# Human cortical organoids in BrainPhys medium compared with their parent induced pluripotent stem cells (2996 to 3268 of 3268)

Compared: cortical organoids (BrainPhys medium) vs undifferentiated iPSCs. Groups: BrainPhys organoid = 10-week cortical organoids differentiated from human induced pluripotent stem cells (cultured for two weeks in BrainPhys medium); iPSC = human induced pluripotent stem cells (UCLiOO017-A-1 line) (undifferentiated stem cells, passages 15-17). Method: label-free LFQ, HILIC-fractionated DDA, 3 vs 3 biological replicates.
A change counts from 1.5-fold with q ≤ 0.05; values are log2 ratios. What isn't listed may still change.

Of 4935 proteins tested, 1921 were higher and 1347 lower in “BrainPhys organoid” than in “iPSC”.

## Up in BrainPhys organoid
MTIF2 (Translation initiation factor IF-2, mitochondrial): +0.8, 3/3 agree; ARVCF (Splicing regulator ARVCF): +0.8, 3/3 agree; H3-3A/H3-5 (Histone H3.3): +0.8, 3/3 agree; ALKBH4 (Alpha-ketoglutarate-dependent dioxygenase alkB homolog 4): +0.8, 3/3 agree; MCUR1 (Mitochondrial calcium uniporter regulator 1): +0.8, 3/3 agree; PCYT2 (Ethanolamine-phosphate cytidylyltransferase): +0.8, 3/3 agree; TFCP2 (Alpha-globin transcription factor CP2): +0.8, 3/3 agree; AP1B1 (AP-1 complex subunit beta-1): +0.8, 3/3 agree; MDH1 (Malate dehydrogenase, cytoplasmic): +0.8, 3/3 agree; TFAM (Transcription factor A, mitochondrial): +0.8, 3/3 agree; NRBP1 (Nuclear receptor-binding protein): +0.7, 3/3 agree; UBE2J1 (Ubiquitin-conjugating enzyme E2 J1): +0.7, 3/3 agree; TOP2B (DNA topoisomerase 2-beta): +0.7, 3/3 agree; NANS (N-acetylneuraminate-9-phosphate synthase): +0.7, 3/3 agree; PPP1CA (Serine/threonine-protein phosphatase PP1-alpha catalytic subunit): +0.7, 3/3 agree; UBP1 (Upstream-binding protein 1): +0.7, 3/3 agree; MRPL47 (Large ribosomal subunit protein uL29m): +0.7, 3/3 agree; HOMER1 (Homer protein homolog 1): +0.7, 3/3 agree; DOCK7 (Dedicator of cytokinesis protein 7): +0.7, 3/3 agree; CDC42BPA (Serine/threonine-protein kinase MRCK alpha): +0.7, 3/3 agree; ACSL4 (Long-chain-fatty-acid--CoA ligase 4): +0.7, 3/3 agree; WDR44 (WD repeat-containing protein 44): +0.7, 3/3 agree; PIGT (GPI-anchor transamidase component PIGT): +0.7, 3/3 agree; SPTBN1 (Spectrin beta chain, non-erythrocytic 1): +0.7, 3/3 agree; MTMR9 (Myotubularin-related protein 9): +0.7, 3/3 agree; ADD1 (Alpha-adducin): +0.7, 3/3 agree; CTNNB1 (Catenin beta-1): +0.7, 3/3 agree.
WDFY1 (WD repeat and FYVE domain-containing protein 1): +0.7, 3/3 agree; FBXO21 (F-box only protein 21): +0.7, 3/3 agree; DDX1 (ATP-dependent RNA helicase DDX1): +0.7, 3/3 agree; PDCD6 (Programmed cell death protein 6): +0.7, 3/3 agree; NAGA (Alpha-N-acetylgalactosaminidase): +0.7, 3/3 agree; TSFM (Elongation factor Ts, mitochondrial): +0.7, 3/3 agree; NDUFS6 (NADH dehydrogenase [ubiquinone] iron-sulfur protein 6, mitochondrial): +0.7, 3/3 agree; MPST (3-mercaptopyruvate sulfurtransferase): +0.7, 3/3 agree; LRRC40 (Leucine-rich repeat-containing protein 40): +0.7, 3/3 agree; EXOC4 (Exocyst complex component 4): +0.7, 3/3 agree; HSPD1 (60 kDa heat shock protein, mitochondrial): +0.7, 3/3 agree; TUBB (Tubulin beta chain): +0.7, 3/3 agree; MRPL37 (Large ribosomal subunit protein mL37): +0.7, 3/3 agree; PSMD8 (26S proteasome non-ATPase regulatory subunit 8): +0.7, 3/3 agree; PEA15 (Astrocytic phosphoprotein PEA-15): +0.7, 3/3 agree; PIGS (GPI-anchor transamidase component PIGS): +0.7, 3/3 agree; CCT7 (T-complex protein 1 subunit eta): +0.7, 3/3 agree; PRKAR1A (cAMP-dependent protein kinase type I-alpha regulatory subunit): +0.7, 3/3 agree; TFRC (Transferrin receptor protein 1): +0.7, 3/3 agree; ATP2C1 (Calcium-transporting ATPase type 2C member 1): +0.7, 3/3 agree; PREB (Guanine nucleotide-exchange factor SEC12): +0.7, 3/3 agree; WNK2 (Serine/threonine-protein kinase WNK2): +0.7, 3/3 agree; NDUFV2 (NADH dehydrogenase [ubiquinone] flavoprotein 2, mitochondrial): +0.7, 3/3 agree; IMPDH1 (Inosine-5'-monophosphate dehydrogenase 1): +0.7, 3/3 agree; PRPS1 (Ribose-phosphate pyrophosphokinase 1): +0.7, 3/3 agree; SH3GL3 (Endophilin-A3): +0.7, 3/3 agree; SRP9 (Signal recognition particle 9 kDa protein): +0.7, 3/3 agree.
FIBP (Acidic fibroblast growth factor intracellular-binding protein): +0.7, 3/3 agree; HPRT1 (Hypoxanthine-guanine phosphoribosyltransferase): +0.7, 3/3 agree; SPTAN1 (Spectrin alpha chain, non-erythrocytic 1): +0.7, 3/3 agree; HNRNPH3 (Heterogeneous nuclear ribonucleoprotein H3): +0.7, 3/3 agree; ARHGEF11 (Rho guanine nucleotide exchange factor 11): +0.7, 3/3 agree; YWHAG (14-3-3 protein gamma): +0.7, 3/3 agree; DCP1A (mRNA-decapping enzyme 1A): +0.7, 3/3 agree; UBA5 (Ubiquitin-like modifier-activating enzyme 5): +0.7, 3/3 agree; COG1 (Conserved oligomeric Golgi complex subunit 1): +0.7, 3/3 agree; FAM3C (Protein FAM3C): +0.7, 3/3 agree; HIBCH (3-hydroxyisobutyryl-CoA hydrolase, mitochondrial): +0.6, 3/3 agree; RO60 (RNA-binding protein RO60): +0.6, 3/3 agree; SOD1 (Superoxide dismutase [Cu-Zn]): +0.6, 3/3 agree; WDR11 (WD repeat-containing protein 11): +0.6, 3/3 agree; LARS2 (Leucine--tRNA ligase, mitochondrial): +0.6, 3/3 agree; MRPL16 (Large ribosomal subunit protein uL16m): +0.6, 3/3 agree; TSC2 (Tuberin): +0.6, 3/3 agree; AGPS (Alkyldihydroxyacetonephosphate synthase, peroxisomal): +0.6, 3/3 agree; MAN1A2 (Mannosyl-oligosaccharide 1,2-alpha-mannosidase IB): +0.6, 3/3 agree; PPP2R1A (Serine/threonine-protein phosphatase 2A 65 kDa regulatory subunit A alpha isoform): +0.6, 3/3 agree; ASMTL (Probable bifunctional dTTP/UTP pyrophosphatase/methyltransferase protein): +0.6, 3/3 agree; ACTC1 (Actin, alpha cardiac muscle 1): +0.6, 3/3 agree; NBAS (NBAS subunit of NRZ tethering complex): +0.6, 3/3 agree; PHKB (Phosphorylase b kinase regulatory subunit beta): +0.6, 3/3 agree; RALY (RNA-binding protein Raly): +0.6, 3/3 agree; GPD2 (Glycerol-3-phosphate dehydrogenase, mitochondrial): +0.6, 3/3 agree; VPS33B (Vacuolar protein sorting-associated protein 33B): +0.6, 3/3 agree.
DNAJA2 (DnaJ homolog subfamily A member 2): +0.6, 3/3 agree; CSK (Tyrosine-protein kinase CSK): +0.6, 3/3 agree; MRPL55 (Large ribosomal subunit protein mL55): +0.6, 3/3 agree; VTA1 (Vacuolar protein sorting-associated protein VTA1 homolog): +0.6, 3/3 agree; RASA1 (Ras GTPase-activating protein 1): +0.6, 3/3 agree; DCAKD (Dephospho-CoA kinase domain-containing protein): +0.6, 3/3 agree; PGRMC1 (Membrane-associated progesterone receptor component 1): +0.6, 3/3 agree; SNX17 (Sorting nexin-17): +0.6, 3/3 agree; FDXR (NADPH:adrenodoxin oxidoreductase, mitochondrial): +0.6, 3/3 agree; EMC1 (ER membrane protein complex subunit 1): +0.6, 3/3 agree; MRPL3 (Large ribosomal subunit protein uL3m): +0.6, 3/3 agree; ELOB (Elongin-B): +0.6, 3/3 agree; EARS2 (Nondiscriminating glutamyl-tRNA synthetase EARS2, mitochondrial): +0.6, 3/3 agree.

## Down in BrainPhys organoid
YARS1 (Tyrosine--tRNA ligase, cytoplasmic): -0.9, 3/3 agree; PPT1 (Palmitoyl-protein thioesterase 1): -0.9, 3/3 agree; RPS13 (Small ribosomal subunit protein uS15): -0.9, 3/3 agree; ZNG1A/ZNG1C/ZNG1E (Zinc-regulated GTPase metalloprotein activator 1A): -0.9, 3/3 agree; CUTC (Copper homeostasis protein cutC homolog): -0.9, 2/2 agree; STAU2 (Double-stranded RNA-binding protein Staufen homolog 2): -0.9, 3/3 agree; COPZ1 (Coatomer subunit zeta-1): -0.9, 3/3 agree; CTNNA1 (Catenin alpha-1): -0.9, 3/3 agree; LRRFIP2 (Leucine-rich repeat flightless-interacting protein 2): -0.9, 3/3 agree; GART (Trifunctional purine biosynthetic protein adenosine-3): -0.9, 3/3 agree; ABCF3 (ATP-binding cassette sub-family F member 3): -0.9, 3/3 agree; RCC1L (RCC1-like G exchanging factor-like protein): -0.9, 3/3 agree; KPNA6 (Importin subunit alpha-7): -0.9, 3/3 agree; TATDN1 (Deoxyribonuclease TATDN1): -0.9, 3/3 agree; ALDH18A1 (Delta-1-pyrroline-5-carboxylate synthase): -0.9, 3/3 agree; HNRNPC (Heterogeneous nuclear ribonucleoproteins C1/C2): -0.9, 3/3 agree; TERF2 (Telomeric repeat-binding factor 2): -0.9, 3/3 agree; ATG5 (Autophagy protein 5): -0.9, 3/3 agree; NEMF (Ribosome quality control complex subunit NEMF): -0.9, 3/3 agree; COPS8 (COP9 signalosome complex subunit 8): -0.9, 3/3 agree; SH3PXD2B (SH3 and PX domain-containing protein 2B): -0.9, 3/3 agree; PAK1IP1 (p21-activated protein kinase-interacting protein 1): -0.9, 2/2 agree; GTPBP6 (Putative GTP-binding protein 6): -0.9, 3/3 agree; ABCE1 (ATP-binding cassette sub-family E member 1): -0.9, 3/3 agree; BRAP (BRCA1-associated protein): -0.9, 2/2 agree; RPS23 (Small ribosomal subunit protein uS12): -0.9, 3/3 agree.
TSN (Translin): -0.9, 3/3 agree; CCDC134 (Coiled-coil domain-containing protein 134): -0.9, 2/2 agree; MARS1 (Methionine--tRNA ligase, cytoplasmic): -0.9, 3/3 agree; CPVL (Probable serine carboxypeptidase CPVL): -0.9, 3/3 agree; PCBP1 (Poly(rC)-binding protein 1): -0.9, 3/3 agree; ELP1 (Elongator complex protein 1): -0.9, 3/3 agree; PDCD10 (Programmed cell death protein 10): -0.9, 3/3 agree; STK24 (Serine/threonine-protein kinase 24): -0.9, 3/3 agree; EFTUD2 (116 kDa U5 small nuclear ribonucleoprotein component): -0.9, 3/3 agree; MID1 (E3 ubiquitin-protein ligase Midline-1): -0.9, 3/3 agree; CNOT1 (CCR4-NOT transcription complex subunit 1): -0.9, 3/3 agree; FNBP1L (Formin-binding protein 1-like): -0.9, 3/3 agree; LRRC59 (Leucine-rich repeat-containing protein 59): -0.9, 3/3 agree; DNAJC10 (DnaJ homolog subfamily C member 10): -0.9, 3/3 agree; TOR1AIP1 (Torsin-1A-interacting protein 1): -0.9, 3/3 agree; PSMB5 (Proteasome subunit beta type-5): -0.9, 3/3 agree; GCLM (Glutamate--cysteine ligase regulatory subunit): -0.9, 2/2 agree; STOM (Stomatin): -0.9, 3/3 agree; OGA (Protein O-GlcNAcase): -0.8, 3/3 agree; TLE5 (TLE family member 5): -0.8, 3/3 agree; ANKLE2 (Ankyrin repeat and LEM domain-containing protein 2): -0.8, 3/3 agree; SUPT5H (Transcription elongation factor SPT5): -0.8, 3/3 agree; NAA15 (N-alpha-acetyltransferase 15, NatA auxiliary subunit): -0.8, 3/3 agree; RPL12 (Large ribosomal subunit protein uL11): -0.8, 3/3 agree; TFIP11 (Tuftelin-interacting protein 11): -0.8, 3/3 agree; RMDN1 (Regulator of microtubule dynamics protein 1): -0.8, 3/3 agree.
PIK3C3 (Phosphatidylinositol 3-kinase catalytic subunit type 3): -0.8, 3/3 agree; CLPX (ATP-dependent clpX-like chaperone, mitochondrial): -0.8, 3/3 agree; PHLDB1 (Pleckstrin homology-like domain family B member 1): -0.8, 3/3 agree; NUDC (Nuclear migration protein nudC): -0.8, 3/3 agree; MATR3 (Matrin-3): -0.8, 3/3 agree; RBM39 (RNA-binding protein 39): -0.8, 3/3 agree; CTPS2 (CTP synthase 2): -0.8, 3/3 agree; KCTD10 (BTB/POZ domain-containing adapter for CUL3-mediated RhoA degradation protein 3): -0.8, 3/3 agree; PPP1R12C (Protein phosphatase 1 regulatory subunit 12C): -0.8, 3/3 agree; PSMA5 (Proteasome subunit alpha type-5): -0.8, 3/3 agree; AQR (RNA helicase aquarius): -0.8, 3/3 agree; USP22 (Ubiquitin carboxyl-terminal hydrolase 22): -0.8, 3/3 agree; PSMA4 (Proteasome subunit alpha type-4): -0.8, 3/3 agree; PGAM5 (Serine/threonine-protein phosphatase PGAM5, mitochondrial): -0.8, 3/3 agree; PJA2 (E3 ubiquitin-protein ligase Praja-2): -0.8, 2/2 agree; COPE (Coatomer subunit epsilon): -0.8, 3/3 agree; PPP1R18 (Phostensin): -0.8, 2/2 agree; RPL27A (Large ribosomal subunit protein uL15): -0.8, 3/3 agree; HERC2 (E3 ubiquitin-protein ligase HERC2): -0.8, 3/3 agree; PRPS2 (Ribose-phosphate pyrophosphokinase 2): -0.8, 3/3 agree; RPRD1A (Regulation of nuclear pre-mRNA domain-containing protein 1A): -0.8, 3/3 agree; P4HA1 (Prolyl 4-hydroxylase subunit alpha-1): -0.8, 3/3 agree; IDH1 (Isocitrate dehydrogenase [NADP] cytoplasmic): -0.8, 3/3 agree; PARP2 (Poly [ADP-ribose] polymerase 2): -0.8, 3/3 agree; TDRKH (Tudor and KH domain-containing protein): -0.8, 3/3 agree; NDE1 (Nuclear distribution protein nudE homolog 1): -0.8, 3/3 agree.
MYG1 (MYG1 exonuclease): -0.8, 3/3 agree; PSMB4 (Proteasome subunit beta type-4): -0.8, 3/3 agree; GLYR1 (Cytokine-like nuclear factor N-PAC): -0.8, 3/3 agree; MTA1 (Metastasis-associated protein MTA1): -0.8, 3/3 agree; PHF14 (PHD finger protein 14): -0.8, 3/3 agree; HMG20A (High mobility group protein 20A): -0.8, 3/3 agree; TRMT61B (tRNA (adenine(58)-N(1))-methyltransferase, mitochondrial): -0.8, 2/2 agree; GCLC (Glutamate--cysteine ligase catalytic subunit): -0.8, 3/3 agree; DHODH (Dihydroorotate dehydrogenase (quinone), mitochondrial): -0.8, 3/3 agree; STX5 (Syntaxin-5): -0.8, 3/3 agree; HSPA5 (Endoplasmic reticulum chaperone BiP): -0.8, 3/3 agree; THOC2 (THO complex subunit 2): -0.8, 3/3 agree; EMC4 (ER membrane protein complex subunit 4): -0.8, 3/3 agree; SEC13 (Protein SEC13 homolog): -0.8, 3/3 agree; VWA8 (von Willebrand factor A domain-containing protein 8): -0.8, 3/3 agree; DCAF1 (DDB1- and CUL4-associated factor 1): -0.8, 3/3 agree; SEPTIN2 (Septin-2): -0.8, 3/3 agree; GEMIN4 (Gem-associated protein 4): -0.8, 3/3 agree; ARMC6 (Armadillo repeat-containing protein 6): -0.8, 3/3 agree; NPM1 (Nucleophosmin): -0.7, 3/3 agree; TPP2 (Tripeptidyl-peptidase 2): -0.7, 3/3 agree; DPP3 (Dipeptidyl peptidase 3): -0.7, 3/3 agree; ACBD6 (Acyl-CoA-binding domain-containing protein 6): -0.7, 3/3 agree; PDCD5 (Programmed cell death protein 5): -0.7, 3/3 agree; SYNCRIP (Heterogeneous nuclear ribonucleoprotein Q): -0.7, 3/3 agree; AIP (AH receptor-interacting protein): -0.7, 3/3 agree.
CPOX (Oxygen-dependent coproporphyrinogen-III oxidase, mitochondrial): -0.7, 3/3 agree; HAX1 (HCLS1-associated protein X-1): -0.7, 3/3 agree; PA2G4 (Proliferation-associated protein 2G4): -0.7, 3/3 agree; LRATD2 (Protein LRATD2): -0.7, 3/3 agree; HEBP1 (Heme-binding protein 1): -0.7, 3/3 agree; LAP3 (Cytosol aminopeptidase): -0.7, 3/3 agree; PCDH1 (Protocadherin-1): -0.7, 3/3 agree; CYP51A1 (Lanosterol 14-alpha demethylase): -0.7, 3/3 agree; ZC3H7B (Zinc finger CCCH domain-containing protein 7B): -0.7, 3/3 agree; DIS3 (Exosome complex exonuclease RRP44): -0.7, 3/3 agree; PDCD6IP (Programmed cell death 6-interacting protein): -0.7, 3/3 agree; PALLD (Palladin): -0.7, 3/3 agree; NUP188 (Nucleoporin NUP188): -0.7, 3/3 agree; AGL (Glycogen debranching enzyme): -0.7, 3/3 agree; EPN1 (Epsin-1): -0.7, 3/3 agree; UXS1 (UDP-glucuronic acid decarboxylase 1): -0.7, 3/3 agree; LDHA (L-lactate dehydrogenase A chain): -0.7, 3/3 agree; YARS2 (Tyrosine--tRNA ligase, mitochondrial): -0.7, 3/3 agree; MRPL20 (Large ribosomal subunit protein bL20m): -0.7, 3/3 agree; KDM1A (Lysine-specific histone demethylase 1A): -0.7, 3/3 agree; RANGAP1 (Ran GTPase-activating protein 1): -0.7, 3/3 agree; ARFGEF1 (Brefeldin A-inhibited guanine nucleotide-exchange protein 1): -0.7, 3/3 agree; SLC3A2 (Amino acid transporter heavy chain SLC3A2): -0.7, 3/3 agree; AHCY (Adenosylhomocysteinase): -0.7, 3/3 agree; UPF1 (Regulator of nonsense transcripts 1): -0.7, 3/3 agree; RECQL (ATP-dependent DNA helicase Q1): -0.7, 3/3 agree.
KPNB1 (Importin subunit beta-1): -0.7, 3/3 agree; BTAF1 (TATA-binding protein-associated factor 172): -0.7, 3/3 agree; HSPA4 (Heat shock 70 kDa protein 4): -0.7, 3/3 agree; MEMO1 (Protein MEMO1): -0.7, 3/3 agree; FKBP4 (Peptidyl-prolyl cis-trans isomerase FKBP4): -0.7, 3/3 agree; STRAP (Serine-threonine kinase receptor-associated protein): -0.7, 3/3 agree; FBL (rRNA 2'-O-methyltransferase fibrillarin): -0.7, 3/3 agree; NAA10 (N-alpha-acetyltransferase 10): -0.7, 3/3 agree; PIK3R4 (Phosphoinositide 3-kinase regulatory subunit 4): -0.7, 3/3 agree; PRPF8 (Pre-mRNA-processing-splicing factor 8): -0.7, 3/3 agree; RPL21 (Large ribosomal subunit protein eL21): -0.7, 3/3 agree; SLC7A1 (High affinity cationic amino acid transporter 1): -0.7, 3/3 agree; TMTC3 (Protein O-mannosyl-transferase TMTC3): -0.7, 3/3 agree; RPL11 (Large ribosomal subunit protein uL5): -0.7, 3/3 agree; NUP205 (Nuclear pore complex protein Nup205): -0.7, 3/3 agree; PDIA3 (Protein disulfide-isomerase A3): -0.7, 3/3 agree; SRP54 (Signal recognition particle subunit SRP54): -0.7, 3/3 agree; AGO2 (Protein argonaute-2): -0.7, 3/3 agree; TRUB1 (Pseudouridylate synthase TRUB1): -0.7, 3/3 agree; ATRX (Transcriptional regulator ATRX): -0.7, 3/3 agree; APEX1 (DNA repair nuclease/redox regulator APEX1): -0.7, 3/3 agree; RTCB (RNA-splicing ligase RtcB homolog): -0.7, 3/3 agree; DERA (Deoxyribose-phosphate aldolase): -0.7, 3/3 agree; RIOX1 (Ribosomal oxygenase 1): -0.7, 3/3 agree; HNRNPK (Heterogeneous nuclear ribonucleoprotein K): -0.7, 3/3 agree; SLC39A10 (Zinc transporter ZIP10): -0.7, 3/3 agree.
HSD17B4 (Peroxisomal multifunctional enzyme type 2): -0.7, 3/3 agree; RBM4 (RNA-binding protein 4): -0.7, 3/3 agree; ANP32B (Acidic leucine-rich nuclear phosphoprotein 32 family member B): -0.7, 3/3 agree; HNRNPA2B1 (Heterogeneous nuclear ribonucleoproteins A2/B1): -0.6, 3/3 agree; CTPS1 (CTP synthase 1): -0.6, 3/3 agree; CTBP2 (C-terminal-binding protein 2): -0.6, 3/3 agree; SHMT2 (Serine hydroxymethyltransferase, mitochondrial): -0.6, 3/3 agree; STIP1 (Stress-induced-phosphoprotein 1): -0.6, 3/3 agree; ERP29 (Endoplasmic reticulum resident protein 29): -0.6, 3/3 agree; GSPT1 (Eukaryotic peptide chain release factor GTP-binding subunit ERF3A): -0.6, 3/3 agree; UNC119B (Protein unc-119 homolog B): -0.6, 3/3 agree; NUDT9 (ADP-ribose pyrophosphatase, mitochondrial): -0.6, 3/3 agree; COPS3 (COP9 signalosome complex subunit 3): -0.6, 3/3 agree; KIF1Bbeta (Kinesin-like protein): -0.6, 3/3 agree; PTK2 (Focal adhesion kinase 1): -0.6, 3/3 agree; LMAN1 (Protein ERGIC-53): -0.6, 3/3 agree; PRKCSH (Glucosidase 2 subunit beta): -0.6, 3/3 agree; PSMA7 (Proteasome subunit alpha type-7): -0.6, 3/3 agree; PITPNB (Phosphatidylinositol transfer protein beta isoform): -0.6, 3/3 agree; AAAS (Aladin): -0.6, 3/3 agree; XRCC5 (X-ray repair cross-complementing protein 5): -0.6, 3/3 agree; PSMA3 (Proteasome subunit alpha type-3): -0.6, 3/3 agree; LSM14B (Protein LSM14 homolog B): -0.6, 3/3 agree.